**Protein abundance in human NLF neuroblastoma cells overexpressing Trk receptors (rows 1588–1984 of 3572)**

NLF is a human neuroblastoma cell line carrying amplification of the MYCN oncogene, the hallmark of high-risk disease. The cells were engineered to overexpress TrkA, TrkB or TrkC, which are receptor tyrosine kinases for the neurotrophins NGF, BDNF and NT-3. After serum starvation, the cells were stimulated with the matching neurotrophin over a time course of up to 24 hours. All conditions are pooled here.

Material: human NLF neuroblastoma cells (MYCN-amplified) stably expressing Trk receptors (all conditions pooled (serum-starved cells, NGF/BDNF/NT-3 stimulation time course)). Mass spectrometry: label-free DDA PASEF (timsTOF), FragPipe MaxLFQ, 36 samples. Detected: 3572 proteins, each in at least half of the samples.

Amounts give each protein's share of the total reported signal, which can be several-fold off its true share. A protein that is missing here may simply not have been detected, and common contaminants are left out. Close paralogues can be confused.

symbol	share (%)	detected in
STAM	0.014	36/36
IDE	0.014	36/36
POLR2A	0.014	36/36
PRKCI	0.014	36/36
ATP6V1A	0.014	36/36
TSG101	0.014	36/36
PFDN6	0.014	36/36
RNPEP	0.014	36/36
PGRMC1	0.014	36/36
BABAM1	0.014	35/36
SCAMP3	0.014	36/36
CCDC137	0.014	36/36
AP3D1	0.014	36/36
GBE1	0.014	36/36
PTPN1	0.014	36/36
PUM2	0.014	36/36
DYNC1LI2	0.014	36/36
WDR82	0.014	36/36
SLC25A3	0.014	36/36
SNIP1	0.014	24/36
ZPR1	0.014	36/36
PPAN	0.014	36/36
DST	0.014	29/36
FKBP9	0.014	36/36
RING1	0.014	36/36
ATP6V1F	0.014	36/36
SLC3A2	0.014	36/36
NCAPG	0.014	36/36
POR	0.014	36/36
RNF5	0.014	34/36
RBMY1A1	0.014	36/36
RBM12B	0.014	36/36
KPNA1	0.014	36/36
LEMD2	0.014	36/36
LARP4B	0.014	36/36
PDCD4	0.014	36/36
PRPSAP2	0.014	36/36
MACF1	0.014	36/36
ECH1	0.014	36/36
SDAD1	0.014	36/36
GMPR2	0.014	36/36
GRB2	0.014	36/36
TTLL12	0.014	36/36
ASCC1	0.014	34/36
VAC14	0.014	32/36
TMX1	0.014	36/36
RIF1	0.014	36/36
RBMXL1	0.014	36/36
USP39	0.014	35/36
PSMD8	0.014	36/36
ESS2	0.014	36/36
SAR1B	0.014	36/36
XRCC1	0.014	36/36
SDF4	0.014	36/36
GNL3	0.014	36/36
POLR2E	0.014	36/36
COL18A1	0.014	36/36
MEIS1	0.014	36/36
RSF1	0.014	36/36
NDUFS1	0.014	36/36
AP2A1	0.014	36/36
NUP188	0.014	36/36
PSME3IP1	0.014	36/36
DHX36	0.014	36/36
RABGAP1	0.014	36/36
PRDX5	0.014	36/36
WASL	0.014	34/36
NUCKS1	0.014	36/36
CHN1	0.014	36/36
TPX2	0.014	36/36
MRPS9	0.014	36/36
IRF2BP2	0.014	36/36
COG4	0.014	35/36
SCAF1	0.014	36/36
KNOP1	0.014	36/36
SCAF4	0.014	36/36
PPP2CA	0.014	36/36
GRN	0.014	36/36
MFAP1	0.014	36/36
DHRS2	0.014	36/36
MRPL13	0.014	36/36
TRIP12	0.014	36/36
SRI	0.014	35/36
LARP7	0.014	36/36
C11orf98	0.014	36/36
UBLCP1	0.014	36/36
PGM2	0.014	36/36
APPL1	0.014	36/36
GLRX3	0.014	36/36
TMA7	0.014	36/36
LIMA1	0.014	36/36
PGLS	0.014	32/36
CLASP1	0.014	36/36
OSBPL1A	0.013	34/36
PACSIN2	0.013	36/36
SSR4	0.013	36/36
M6PR	0.013	36/36
PCOLCE	0.013	36/36
H2AX	0.013	35/36
ANXA11	0.013	35/36
SMARCD2	0.013	36/36
CPNE1	0.013	36/36
GLG1	0.013	36/36
BIN1	0.013	36/36
AATF	0.013	36/36
NIFK	0.013	36/36
STXBP1	0.013	35/36
CYC1	0.013	35/36
NIPSNAP1	0.013	36/36
SIN3A	0.013	36/36
TBPL1	0.013	34/36
HEATR1	0.013	36/36
JUP	0.013	36/36
PPP1R9A	0.013	25/36
SVIL	0.013	36/36
GAR1	0.013	36/36
ATP6V1D	0.013	36/36
HDGFL3	0.013	36/36
SUPT6H	0.013	36/36
TRMT61A	0.013	36/36
GFPT1	0.013	36/36
DNAJA3	0.013	36/36
LMCD1	0.013	36/36
ZNF428	0.013	35/36
PCYT2	0.013	36/36
CCAR1	0.013	36/36
PML	0.013	36/36
MAK16	0.013	36/36
CKS1B	0.013	34/36
METTL3	0.013	36/36
NCK1	0.013	34/36
MRPL3	0.013	36/36
ARID2	0.013	36/36
BUD31	0.013	36/36
ACO1	0.013	36/36
CYRIB	0.013	36/36
TUBB4B	0.013	36/36
WDR35	0.013	36/36
ARID1A	0.013	36/36
SREK1	0.013	36/36
IGF1R	0.013	35/36
QTRT2	0.013	36/36
PTK2	0.013	36/36
ROCK1	0.013	36/36
RRM1	0.013	36/36
LRPAP1	0.013	36/36
PLD3	0.013	34/36
PRKRA	0.013	36/36
THYN1	0.013	36/36
ANKRD17	0.013	36/36
CAT	0.013	36/36
EEF1A2	0.013	36/36
MCCC2	0.013	36/36
TSSC4	0.013	35/36
SUGP2	0.013	36/36
CERS2	0.013	36/36
SLC2A1	0.013	36/36
KCMF1	0.013	36/36
PRPS2	0.013	36/36
CNOT1	0.013	36/36
SV2A	0.013	29/36
BMI1	0.013	35/36
SRGAP2	0.013	36/36
APRT	0.013	36/36
CHLSN	0.013	36/36
NDC1	0.013	34/36
TMOD3	0.013	36/36
PEF1	0.013	36/36
DCAF7	0.013	36/36
GLYR1	0.013	36/36
MYO9B	0.013	35/36
TTC39C	0.013	25/36
CNOT9	0.013	36/36
LIG3	0.013	36/36
ELP2	0.013	35/36
DHPS	0.013	36/36
PPP3CA	0.013	36/36
UTP18	0.013	36/36
ISY1	0.013	36/36
NDUFS6	0.013	36/36
SRA1	0.013	36/36
PRPF38B	0.013	35/36
PSMF1	0.013	36/36
MRI1	0.013	36/36
ZBTB8OS	0.013	33/36
NCLN	0.013	36/36
SPAG9	0.013	36/36
RPL31	0.013	35/36
FLOT2	0.013	36/36
DCTN2	0.013	36/36
PRP4K	0.013	36/36
SCLY	0.013	36/36
MAX	0.013	36/36
STRBP	0.013	36/36
SUCLG2	0.013	28/36
SH2B1	0.013	31/36
ASNS	0.013	36/36
RAP1GDS1	0.013	36/36
SCFD1	0.013	36/36
NAT10	0.013	36/36
NDUFA13	0.013	35/36
SARM1	0.013	36/36
SNX5	0.013	36/36
AFG3L2	0.013	36/36
PHOX2B	0.013	33/36
EIF2B2	0.013	36/36
TM9SF3	0.013	36/36
RRP1	0.013	35/36
COG1	0.013	21/36
ZC3H14	0.013	36/36
CD99	0.013	36/36
S100A16	0.013	36/36
PPHLN1	0.013	36/36
SMYD5	0.013	30/36
DLG1	0.013	36/36
FAM98B	0.013	35/36
TDP2	0.013	34/36
IFI16	0.013	36/36
RAB5C	0.013	32/36
WDR45B	0.013	36/36
SBNO1	0.013	36/36
DOHH	0.013	36/36
SYAP1	0.013	36/36
BRD4	0.013	36/36
MTCH2	0.013	36/36
PICALM	0.013	36/36
FANCI	0.013	36/36
PRCC	0.013	35/36
EXOSC7	0.013	31/36
YARS2	0.012	36/36
MSH6	0.012	36/36
LMAN1	0.012	35/36
AGFG1	0.012	35/36
NDUFV2	0.012	36/36
ITGAV	0.012	36/36
NSF	0.012	36/36
SERBP1	0.012	36/36
TERF2IP	0.012	36/36
KIF5C	0.012	36/36
PWP2	0.012	36/36
ELAVL4	0.012	36/36
BOD1L1	0.012	36/36
ACOX1	0.012	36/36
EIF5	0.012	36/36
WDHD1	0.012	36/36
STAU1	0.012	36/36
TTC9C	0.012	36/36
GORASP2	0.012	36/36
ABCF3	0.012	35/36
MLEC	0.012	36/36
ACYP1	0.012	32/36
GRSF1	0.012	35/36
GTSF1	0.012	36/36
ANAPC7	0.012	34/36
TXNL4A	0.012	35/36
BAZ1A	0.012	36/36
ATP2B1	0.012	36/36
GOSR1	0.012	36/36
GNG12	0.012	36/36
PITHD1	0.012	36/36
ORC4	0.012	36/36
WDFY1	0.012	36/36
UFC1	0.012	36/36
PHAX	0.012	36/36
COA4	0.012	36/36
RFC2	0.012	36/36
SMIM13	0.012	29/36
SMNDC1	0.012	36/36
SMARCD1	0.012	36/36
MRRF	0.012	35/36
FKBP8	0.012	36/36
RBPMS2	0.012	36/36
TNPO3	0.012	36/36
CUL4A	0.012	36/36
HBS1L	0.012	36/36
SKIC2	0.012	36/36
PAIP1	0.012	35/36
XPNPEP1	0.012	36/36
METTL1	0.012	36/36
ITGA1	0.012	36/36
NDUFV1	0.012	36/36
STAG2	0.012	36/36
UNC45A	0.012	36/36
COLGALT1	0.012	36/36
NUDT11	0.012	36/36
RBM42	0.012	36/36
YJU2	0.012	36/36
CCDC88A	0.012	36/36
LANCL2	0.012	36/36
STAMBP	0.012	35/36
TSPAN6	0.012	35/36
POLDIP2	0.012	36/36
PRPF39	0.012	36/36
MBD3	0.012	36/36
HDHD5	0.012	36/36
TEX10	0.012	36/36
GATAD2B	0.012	35/36
CUL2	0.012	36/36
OCIAD1	0.012	36/36
COPS5	0.012	36/36
MDN1	0.012	36/36
DNAAF5	0.012	36/36
PDIA5	0.012	36/36
NCAM1	0.012	36/36
SP1	0.012	36/36
TRIM24	0.012	36/36
DYNLL2	0.012	36/36
CSTF1	0.012	36/36
GGCT	0.012	36/36
NDUFA12	0.012	34/36
EIF4A2	0.012	36/36
KDM5B	0.012	26/36
FOXK1	0.012	35/36
PLXNB2	0.012	36/36
MYO6	0.012	36/36
ZMAT2	0.012	35/36
TFCP2	0.012	36/36
HSD17B11	0.012	36/36
DDX24	0.012	36/36
URI1	0.012	36/36
COMT	0.012	36/36
MRPL4	0.012	36/36
CD9	0.012	36/36
AAMP	0.012	36/36
UBE2V1	0.012	36/36
GTF3C3	0.012	36/36
FOXK2	0.012	30/36
CHID1	0.012	36/36
HTATSF1	0.012	36/36
LIG1	0.012	32/36
ECI2	0.012	36/36
DYNC1I1	0.012	34/36
NELFCD	0.012	36/36
PPP1R14B	0.012	27/36
CHCHD2	0.012	35/36
DIMT1	0.012	36/36
CRK	0.012	36/36
GOSR2	0.012	36/36
GUK1	0.012	36/36
CNP	0.012	36/36
NUP160	0.012	36/36
MACROH2A2	0.012	36/36
NOL10	0.012	36/36
RAB35	0.012	36/36
BMS1	0.012	36/36
BAIAP2	0.012	36/36
TRMT11	0.012	36/36
LTN1	0.012	36/36
CDK9	0.012	36/36
SEC61A1	0.012	36/36
NIT2	0.012	33/36
IGF2R	0.012	36/36
OPA1	0.012	36/36
PSPH	0.012	36/36
MTHFD2	0.012	36/36
DUS3L	0.012	31/36
ZW10	0.012	36/36
SPART	0.012	34/36
NMD3	0.012	36/36
DPM1	0.012	36/36
CD59	0.012	36/36
PALLD	0.012	36/36
SMARCAD1	0.012	35/36
MRPS16	0.012	35/36
ZFPL1	0.012	36/36
CHMP2A	0.012	32/36
GLTP	0.012	36/36
MTG1	0.012	36/36
LAMTOR1	0.012	36/36
NOP9	0.012	36/36
LYAR	0.012	36/36
POLDIP3	0.012	36/36
PTGES2	0.012	36/36
GAA	0.012	36/36
WASF1	0.012	36/36
SYF2	0.012	36/36
MAP1A	0.012	36/36
EIF3F	0.012	36/36
RAVER1	0.012	35/36
GTF3C2	0.012	36/36
BRD3	0.012	36/36
PRRC2A	0.012	36/36
ARPP19	0.012	36/36
UBL5	0.012	36/36
CCDC50	0.012	36/36
PDLIM3	0.012	36/36
SLK	0.012	35/36
PPP6C	0.012	36/36
PGM3	0.012	35/36
PPP5C	0.012	36/36
UTP15	0.012	36/36
IDH3B	0.012	36/36
RAB1A	0.012	30/36
NUP133	0.012	36/36
FAM98A	0.012	36/36
NCKAP1	0.012	36/36
PITPNA	0.012	36/36